== Lipid mediators released by unstimulated bone marrow-derived macrophages from female wild-type mice ==

Bone marrow cells from female wild-type mice were grown into macrophages with M-CSF and polarized in culture, then kept for 3 h in a calcium-containing buffer without a stimulus. The buffer was collected and analysed with a targeted assay for free polyunsaturated fatty acids and their oxygenated products, which include cyclooxygenase-derived prostanoids and lipoxygenase-derived hydroxy fatty acids. The study covered M0, M1 and M2 polarization states, but which state these samples represent is not recorded.

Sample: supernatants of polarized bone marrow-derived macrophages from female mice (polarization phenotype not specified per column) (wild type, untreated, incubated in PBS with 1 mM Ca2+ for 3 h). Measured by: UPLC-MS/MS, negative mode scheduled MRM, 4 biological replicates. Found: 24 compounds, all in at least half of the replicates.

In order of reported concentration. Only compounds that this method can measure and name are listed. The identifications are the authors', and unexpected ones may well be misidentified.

* Arachidonic acid
* DHA
* EPA
* Docosapentaenoic acid
* TXB2
* 18-HEPE
* 15-HETE
* 11-HETE
* 5,15-DiHETE
* 5-HEPE
* PGE2
* 5-HETE
* PGD2
* PGF2alpha
* 11-HEPE
* 15-HEPE
* 12-HETE
* 12-HEPE
* 7-HDHA (tentative)
* 4-HDHA (tentative)
* 15-Keto-PGE2
* PGE1
* 14-HDHA
* LTB4

The free parent fatty acids arachidonic acid and DHA far exceed any of their oxygenated products. The most abundant oxygenated product is TXB2, the stable breakdown product of thromboxane A2.